# Proteins co-purifying with biotin-tagged PSMB4 from UV-crosslinked human HCT116 cells

Human HCT116 colon carcinoma cells were edited by CRISPR/Cas9 knock-in so that endogenous PSMB4, the β4 subunit of the 20S proteasome core particle, carries a biotin acceptor tag. Before lysis, cells were treated with SDA, a membrane-permeable crosslinker that first attaches to lysines and then, on brief UV exposure, bonds to nearby residues, trapping weak or transient partners. Proteins were captured on streptavidin beads and compared with pull-downs from identically crosslinked parental cells lacking the tag.

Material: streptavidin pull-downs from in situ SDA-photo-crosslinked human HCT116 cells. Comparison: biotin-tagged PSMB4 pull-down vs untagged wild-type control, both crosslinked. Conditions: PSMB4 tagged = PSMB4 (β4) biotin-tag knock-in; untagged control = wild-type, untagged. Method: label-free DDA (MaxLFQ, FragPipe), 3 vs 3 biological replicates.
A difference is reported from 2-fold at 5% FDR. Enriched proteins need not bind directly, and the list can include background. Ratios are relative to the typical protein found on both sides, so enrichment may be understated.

Of 2100 proteins tested, 60 were enriched.

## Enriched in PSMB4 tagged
PSMB6 (Proteasome subunit beta type-6): 520×, 3/3 agree; PSMB5 (Proteasome subunit beta type-5): 420×, 3/3 agree; PSMB2 (Proteasome subunit beta type-2): 360×, 3/3 agree; PSMB7 (Proteasome subunit beta type-7): 280×, 3/3 agree; PSMA6 (Proteasome subunit alpha type-6): 270×, 3/3 agree; PSMA1 (Proteasome subunit alpha type-1): 260×, 3/3 agree; PSMA7 (Proteasome subunit alpha type-7): 230×, 3/3 agree; PSMA3 (Proteasome subunit alpha type-3): 210×, 3/3 agree; PSMB4 (Proteasome subunit beta type-4): 190×, 3/3 agree; PSMC6 (26S proteasome regulatory subunit 10B): 150×, 3/3 agree; PSMA2 (Proteasome subunit alpha type-2): 140×, 3/3 agree; PSMA5 (Proteasome subunit alpha type-5): 130×, 3/3 agree; PSMA4 (Proteasome subunit alpha type-4): 94×, 3/3 agree; PSMD11 (26S proteasome non-ATPase regulatory subunit 11): 87×, 3/3 agree; PSMD13 (26S proteasome non-ATPase regulatory subunit 13): 86×, 3/3 agree; PSMD12 (26S proteasome non-ATPase regulatory subunit 12): 85×, 3/3 agree.
PSMD1 (26S proteasome non-ATPase regulatory subunit 1): 83×, 3/3 agree; PSMD4 (26S proteasome non-ATPase regulatory subunit 4): 77×, 3/3 agree; PSMD14 (26S proteasome non-ATPase regulatory subunit 14): 76×, 3/3 agree; PSMD8 (26S proteasome non-ATPase regulatory subunit 8): 76×, 3/3 agree; PSMD3 (26S proteasome non-ATPase regulatory subunit 3): 76×, 3/3 agree; PSMD6 (26S proteasome non-ATPase regulatory subunit 6): 55×, 3/3 agree; PSMC3 (26S proteasome regulatory subunit 6A): 55×, 3/3 agree; PSMC5 (26S proteasome regulatory subunit 8): 49×, 3/3 agree; PSME1 (Proteasome activator complex subunit 1): 49×, 3/3 agree; PSMB3 (Proteasome subunit beta type-3): 46×, 3/3 agree; PSMC4 (26S proteasome regulatory subunit 6B): 45×, 3/3 agree; ADRM1 (Proteasomal ubiquitin receptor ADRM1): 44×, 3/3 agree; PSME2 (Proteasome activator complex subunit 2): 38×, 3/3 agree; PSMB1 (Proteasome subunit beta type-1): 35×, 3/3 agree; PSME4 (Proteasome activator complex subunit 4): 30×, 3/3 agree; PSMD7 (26S proteasome non-ATPase regulatory subunit 7): 29×, 3/3 agree.
PSMC2 (26S proteasome regulatory subunit 7): 23×, 3/3 agree; PSMC1 (26S proteasome regulatory subunit 4): 19×, 3/3 agree; PSMD2 (26S proteasome non-ATPase regulatory subunit 2): 18×, 3/3 agree; USP14 (Ubiquitin carboxyl-terminal hydrolase 14): 7.8×, 3/3 agree; POMP (Proteasome maturation protein): 7.8×, 3/3 agree; PSMF1 (Proteasome inhibitor PI31 subunit): 6.5×, 3/3 agree; PSMG2 (Proteasome assembly chaperone 2): 6.3×, 3/3 agree; PITHD1 (PITH domain-containing protein 1): 6.1×, 3/3 agree; PSMG1 (Proteasome assembly chaperone 1): 4.9×, 3/3 agree; UBE3C (Ubiquitin-protein ligase E3C): 4.3×, 3/3 agree; RAD23B (UV excision repair protein RAD23 homolog B): 3.8×, 3/3 agree; UBLCP1 (Ubiquitin-like domain-containing CTD phosphatase 1): 2.9×, 3/3 agree; PSME3 (Proteasome activator complex subunit 3): 2.9×, 3/3 agree; PSME3IP1 (PSME3-interacting protein): 2.7×, 3/3 agree; TXNL1 (Thioredoxin-like protein 1): 2.5×, 3/3 agree; VGF (Neurosecretory protein VGF): 2.4×, 3/3 agree.
TGM2 (Protein-glutamine gamma-glutamyltransferase 2): 2.4×, 3/3 agree; PHF2 (Lysine-specific demethylase PHF2): 2.3×, 3/3 agree; MSH6 (DNA mismatch repair protein Msh6): 2.1×, 3/3 agree; TMEM154 (Transmembrane protein 154): 2×, 3/3 agree.

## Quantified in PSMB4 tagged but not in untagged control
UBQLN1 (Ubiquilin-1): 3/3 replicates; UCHL5 (Ubiquitin carboxyl-terminal hydrolase isozyme L5): 3/3 replicates; PSMB9 (Proteasome subunit beta type-9): 3/3 replicates; CDKN1A (Cyclin-dependent kinase inhibitor 1): 3/3 replicates; PSMB10 (Proteasome subunit beta type-10): 3/3 replicates; FBXO7 (F-box only protein 7): 3/3 replicates; UBQLN4 (Ubiquilin-4): 3/3 replicates; RAD23A (UV excision repair protein RAD23 homolog A): 3/3 replicates.

The strongest enrichment falls mostly on the α and β subunits of the 20S core, with 19S regulatory particle subunits also strongly enriched, consistent with the tagged core particle bringing down 19S-capped proteasomes. The PA28 activator subunits PSME1 and PSME2 and the immunoproteasome subunits PSMB9 and PSMB10 are also enriched, as are ubiquitin shuttle and receptor proteins (UBQLN1, UBQLN4, RAD23A, ADRM1) and the deubiquitinase UCHL5. Fold changes measure enrichment over a background pull-down and do not reflect how abundant these proteins are in the cell.